Rhizobium favelukesii sseA (3-mercaptopyruvate sulfurtransferase)

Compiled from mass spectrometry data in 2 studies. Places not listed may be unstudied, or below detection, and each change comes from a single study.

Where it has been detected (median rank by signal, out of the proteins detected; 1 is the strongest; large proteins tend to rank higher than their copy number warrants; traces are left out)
* cultured cells — no. 660 of 3300 (1 study)

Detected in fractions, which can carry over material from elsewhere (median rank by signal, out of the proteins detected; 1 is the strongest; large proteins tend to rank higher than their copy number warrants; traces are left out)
* cultured cells, membranes — no. 440 of 2800 (1 study)
* cultured cells, cytosol — no. 440 of 1800 (1 study)